**Atg3 – Ubiquitin-like-conjugating enzyme ATG3, Mus musculus (entries 1 to 158 of 316)**

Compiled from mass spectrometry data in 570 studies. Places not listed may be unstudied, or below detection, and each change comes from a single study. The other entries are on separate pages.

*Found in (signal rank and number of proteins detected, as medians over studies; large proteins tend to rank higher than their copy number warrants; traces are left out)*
- midbrain	rank 490 of 5100 (1 study)
- mini-oocytes	rank 780 of 6000 (1 study)
- induced regulatory T cells	rank 690 of 3800 (1 study)
- bone marrow neutrophils	rank 720 of 4000 (3 studies, 460 to 1200)
- Hoxb8-derived neutrophils	rank 720 of 3900 (1 study)
- Hoxb8-derived macrophages	rank 840 of 5100 (2 studies, 680 to 990)
- peritoneal macrophages	rank 1000 of 6800 (1 study)
- MutuDC cells	rank 1000 of 6400 (1 study)
- podocytes	rank 1100 of 7400 (1 study)
- nucleus accumbens	rank 980 of 5400 (1 study)
- lung neutrophils	rank 870 of 4000 (2 studies, 780 to 960)
- spinal cord macrophages	rank 1300 of 8400 (1 study)
- Hepa 1-6 cells	rank 1200 of 6100 (2 studies)
- cultured microglia	rank 1300 of 7000 (1 study)
- mast cells	rank 1300 of 6600 (1 study)
- peripheral nerve	rank 940 of 2900 (1 study)
- astrocytes	rank 1500 of 6800 (2 studies, 910 to 2000)
- synovial fluid	rank 780 of 2000 (1 study)
- bEnd.3 cells	rank 1300 of 5300 (2 studies, 740 to 1900)
- lens fiber cells	rank 870 of 2300 (1 study)
- gonadal adipose tissue	rank 1500 of 6400 (1 study)
- glomeruli	rank 1800 of 9700 (1 study)
- dentate gyrus	rank 1300 of 4700 (1 study)
- intestinal crypts	rank 1200 of 4100 (1 study)
- renal proximal tubule cells	rank 830 of 2000 (1 study)
- pancreas	rank 1600 of 7000 (3 studies, 540 to 1600)
- B16-F10 cells	rank 1700 of 7400 (1 study)
- bone marrow-derived dendritic cells	rank 1100 of 2900 (2 studies, 960 to 1200)
- Pfa1 embryonic fibroblasts	rank 870 of 1900 (1 study)
- subcutaneous white adipose tissue	rank 1600 of 6100 (3 studies, 1500 to 2000)
- round spermatids	rank 1600 of 6100 (2 studies, 1400 to 1700)
- pericytes	rank 1400 of 5000 (1 study)
- primary hepatocytes	rank 1400 of 4900 (2 studies, 780 to 2100)
- full-grown oocytes	rank 1300 of 4200 (1 study)
- immortalized macrophages	rank 1200 of 3400 (2 studies, 890 to 1500)
- bone marrow-derived macrophages	rank 1500 of 5600 (10 studies, middle half 1400 to 1800)
- leukemia stem cells	rank 1600 of 6100 (2 studies, 1500 to 1700)
- 3T3-L1 adipocytes	rank 1100 of 3000 (1 study)
- neuroblastoma tumor	rank 1900 of 8200 (2 studies, 1600 to 2100)
- Paneth cells (Mus musculus with Salmonella enterica)	rank 1400 of 4600 (1 study)
- natural killer cells	rank 1400 of 4600 (2 studies, 1200 to 1600)
- paw skin	rank 1800 of 6900 (2 studies, 1700 to 1800)
- corpus callosum	rank 1500 of 5100 (2 studies, 1400 to 1600)
- frontal cortex	rank 1600 of 5400 (2 studies, 1400 to 1800)
- muscle-tendon junction	rank 1300 of 3400 (1 study)
- Paneth cells	rank 1500 of 4600 (1 study)
- cortical neurons	rank 1600 of 5200 (8 studies, middle half 1400 to 2300)
- B cells	rank 1700 of 6000 (3 studies, 1700 to 1900)
- macrophages	rank 1600 of 5500 (2 studies, 1400 to 1900)
- intestine	rank 1900 of 7600 (3 studies, 900 to 2200)
- cardiac endothelial cells	rank 1000 of 2100 (1 study)
- sciatic nerve	rank 1600 of 5500 (6 studies, 980 to 2000)
- spleen	rank 1800 of 6600 (11 studies, middle half 1700 to 1900)
- liver	rank 1600 of 5100 (74 studies, middle half 1400 to 1800)
- hepatocytes	rank 1400 of 3900 (5 studies, 530 to 4000)
- BV-2 cells	rank 1900 of 7100 (2 studies, 1300 to 2500)
- calvarial osteoblasts	rank 1600 of 4800 (1 study)
- bone marrow-derived dendritic cells (Mus musculus with Murine coronavirus)	rank 1200 of 2600 (1 study)
- Hoxb8 progenitor cells	rank 1600 of 4800 (1 study)
- bone marrow	rank 1800 of 6200 (3 studies, 1700 to 2100)
- microglia	rank 1800 of 6100 (8 studies, middle half 1400 to 1900)
- RAW264.7 cells	rank 1600 of 4900 (5 studies, 760 to 2200)
- morula	rank 1500 of 4300 (2 studies, 970 to 2100)
- cerebellum	rank 1600 of 4500 (10 studies, middle half 1300 to 1800)
- neural retina	rank 1900 of 6200 (2 studies, 1600 to 2100)
- splenic red pulp macrophages	rank 1900 of 6400 (1 study)
- olfactory bulb	rank 1400 of 3600 (3 studies, 960 to 1800)
- liver sinusoidal endothelial cells	rank 1900 of 6500 (1 study)
- alveolar macrophages	rank 1500 of 4000 (1 study)
- CLU177 cells	rank 1600 of 4100 (1 study)
- lung	rank 1900 of 6300 (15 studies, middle half 1500 to 2300)
- alveolar type 2 cells	rank 1500 of 3700 (1 study)
- spinal cord stem cell cultures	rank 1700 of 4900 (1 study)
- thalamus	rank 2300 of 8800 (1 study)
- femur	rank 2000 of 6200 (1 study)
- soleus muscle	rank 1700 of 4800 (5 studies, 1000 to 2600)
- gastric epithelial cells	rank 1700 of 4400 (1 study)
- Purkinje cells	rank 1300 of 2600 (1 study)
- forearm bone	rank 2000 of 6400 (1 study)
- pelvis	rank 2000 of 6100 (1 study)
- prefrontal cortex	rank 1900 of 5600 (4 studies, 1600 to 2400)
- striatum	rank 1900 of 5400 (8 studies, middle half 1600 to 2100)
- kidney abscess (Mus musculus with Staphylococcus aureus)	rank 1200 of 2100 (1 study)
- gonadal white adipocytes	rank 2300 of 7600 (1 study)
- epididymal white adipose tissue	rank 1800 of 4800 (5 studies, 1200 to 2500)
- brain	rank 1900 of 5300 (40 studies, middle half 1600 to 2300)
- embryonic cerebral cortex	rank 2100 of 6200 (2 studies, 2000 to 2200)
- spinal cord	rank 1500 of 3300 (5 studies, 990 to 1700)
- heart left ventricle	rank 1900 of 5000 (1 study)
- cortex	rank 1900 of 5400 (2 studies, 1800 to 2100)
- colon	rank 2400 of 8200 (4 studies, 1300 to 4000)
- pancreatic islets	rank 2300 of 7200 (4 studies, 1100 to 2800)
- sublingual gland	rank 1700 of 3900 (1 study)
- submandibular gland	rank 1700 of 3900 (1 study)
- immortalized bone marrow-derived macrophages	rank 1800 of 4400 (5 studies, 940 to 2300)
- hippocampus	rank 1900 of 4800 (33 studies, middle half 1700 to 2100)
- skin fibroblasts	rank 2000 of 5400 (1 study)
- ventral tegmental area	rank 1500 of 3200 (1 study)
- cerebral cortex	rank 2000 of 5600 (12 studies, middle half 1800 to 2500)
- spinal cord neural stem cells	rank 2000 of 5400 (1 study)
- CD8+ T cells	rank 2200 of 6600 (13 studies, middle half 1800 to 2500)
- neural stem cells	rank 2200 of 6500 (2 studies, 1900 to 2500)
- colon epithelium (Mus musculus with Citrobacter rodentium)	rank 2200 of 6300 (1 study)
- marginal zone B cells	rank 1900 of 4900 (1 study)
- hypothalamus	rank 2100 of 6000 (7 studies, 930 to 4200)
- splenic marginal zone B cells	rank 1900 of 4900 (1 study)
- hippocampal CA pyramidal cell layer	rank 1700 of 3800 (1 study)
- neocortex	rank 2000 of 5100 (1 study)
- reticulocytes	rank 1200 of 2000 (1 study)
- C2C12 cells	rank 2200 of 6100 (2 studies, 1800 to 2500)
- activated B cells	rank 2500 of 7800 (2 studies, 2300 to 2600)
- stomach	rank 2500 of 7700 (3 studies, 2000 to 2500)
- fibroblasts	rank 2200 of 6400 (2 studies, 2000 to 2500)
- B16 cells	rank 2100 of 5600 (1 study)
- head	rank 2100 of 5800 (1 study)
- 8-cell embryo	rank 1800 of 3900 (2 studies, 1400 to 2100)
- cytotoxic T cells	rank 2300 of 6600 (5 studies, 1600 to 3200)
- CD4+ T cells	rank 2300 of 6600 (8 studies, middle half 2200 to 3100)
- 1-cell embryo	rank 1400 of 2500 (1 study)
- gastrocnemius muscle	rank 2000 of 4700 (2 studies, 1500 to 2400)
- bone marrow monocytes	rank 1800 of 4100 (1 study)
- visceral adipose tissue	rank 2300 of 6300 (2 studies, 1800 to 2800)
- tenocytes	rank 2300 of 6200 (1 study)
- retina	rank 1900 of 4500 (9 studies, middle half 1800 to 2100)
- blood plasma	rank 1400 of 2400 (1 study)
- embryonic fibroblasts	rank 2300 of 6400 (20 studies, middle half 1700 to 2600)
- naive CD4+ T cells	rank 1900 of 4200 (2 studies, 1600 to 2200)
- primary myoblasts	rank 2300 of 6000 (1 study)
- γδT17 cells	rank 2300 of 6100 (1 study)
- spleen B cells	rank 2300 of 5900 (2 studies, 2000 to 2600)
- activated CD4+ T cells	rank 2000 of 4600 (2 studies, 1500 to 2500)
- bone marrow inflammatory monocytes	rank 2400 of 6700 (1 study)
- tendon	rank 1800 of 3600 (1 study)
- 2-cell embryo	rank 1400 of 2200 (1 study)
- Ba/F3 cells	rank 2300 of 5700 (1 study)
- mammary tumor cells	rank 1600 of 2700 (1 study)
- lung fibroblasts	rank 2500 of 7100 (1 study)
- aortic root	rank 1500 of 2400 (1 study)
- abscess interface (Mus musculus with Staphylococcus aureus)	rank 1400 of 2200 (1 study)
- diaphragm	rank 2400 of 6100 (1 study)
- cultured hippocampal neurons	rank 2000 of 4400 (1 study)
- hippocampal neurons	rank 2600 of 7300 (2 studies, 2100 to 3100)
- skeletal muscle	rank 1900 of 3800 (8 studies, middle half 1500 to 2200)
- subcutaneous adipose tissue	rank 2400 of 6200 (2 studies, 2000 to 2800)
- large intestine	rank 2600 of 7300 (1 study)
- jejunum	rank 2500 of 6700 (2 studies, 2100 to 2900)
- peritoneal exudate cells	rank 2100 of 4700 (1 study)
- quadriceps muscle	rank 2100 of 4700 (2 studies, 1700 to 2600)
- hematopoietic progenitor cells	rank 2500 of 6600 (1 study)
- muscle stem cells	rank 2400 of 5900 (2 studies, 2100 to 2700)
- activated splenocytes	rank 2200 of 5000 (1 study)
- pre-B cells	rank 1700 of 3000 (2 studies, 1400 to 2100)
- spermatocytes	rank 2700 of 7000 (1 study)
- liver-recruited macrophages	rank 2200 of 4600 (1 study)
- RAW264.7 cells (Mus musculus with Streptococcus suis)	rank 1700 of 2800 (1 study)
- preMegE bone marrow progenitors	rank 2100 of 4200 (1 study)
- NCU10K cells	rank 1900 of 3600 (1 study)
- spermatogonia	rank 2800 of 7300 (1 study)